## CaeNaCin (Caenorhabditis bacteriocin) (cnc-6) in Caenorhabditis elegans [Q9N3V6]

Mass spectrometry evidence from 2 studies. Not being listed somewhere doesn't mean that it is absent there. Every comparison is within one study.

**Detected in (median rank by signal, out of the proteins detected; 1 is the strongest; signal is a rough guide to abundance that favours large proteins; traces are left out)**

  adult worm	#860 of 1900 (1 study)

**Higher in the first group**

  adult day 10 vs adult day 1, in single whole adult Caenorhabditis elegans worms: quantified only in Day 10 (n=10)
  adult day 10 vs adult day 5, in single whole adult Caenorhabditis elegans worms: 4.5× (n=10)
  mobility class C vs mobility class A, in single whole aged Caenorhabditis elegans worms: 2× (n=10)
  mobility class C vs mobility class B, in single whole aged Caenorhabditis elegans worms: 2.2× (n=10)
  adult day 12 vs adult day 2, both control RNAi, in whole adult Caenorhabditis elegans worms fed E. coli HT115: quantified only in control day 12 (n=5)